## SEPTIN4 (Septin-4), Macaca fascicularis

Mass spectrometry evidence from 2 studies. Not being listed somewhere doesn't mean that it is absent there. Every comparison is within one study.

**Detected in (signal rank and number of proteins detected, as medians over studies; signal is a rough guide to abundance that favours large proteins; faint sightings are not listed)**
* cerebral cortex: #420 of 5300 (1 study)
* spinal cord: #420 of 5200 (1 study)

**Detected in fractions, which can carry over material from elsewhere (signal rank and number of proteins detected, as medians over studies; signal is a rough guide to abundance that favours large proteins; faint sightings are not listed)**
* cerebral cortex, synaptosomes: #450 of 7900 (1 study)